## Argininosuccinate lyase (ASL2) in Gallus gallus

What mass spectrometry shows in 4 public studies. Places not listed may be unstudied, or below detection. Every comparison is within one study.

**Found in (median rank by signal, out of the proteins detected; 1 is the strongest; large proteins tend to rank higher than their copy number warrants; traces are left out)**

- egg tooth  rank 670 of 1400 (1 study)
- brain  rank 2400 of 6300 (1 study)

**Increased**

- day 15 vs day 1 of chondrogenic culture, in chondrogenic micromass cultures from chicken embryonic limb bud chondroprogenitor cells: 2.3× (n=3)
- day 6 vs day 1 of chondrogenic culture, in chondrogenic micromass cultures from chicken embryonic limb bud chondroprogenitor cells: 2.6× (n=3)

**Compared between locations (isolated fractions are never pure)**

- migrasomes (collagen) vs cell body, in Gallus gallus embryo cells: 2.2× lower (n=3)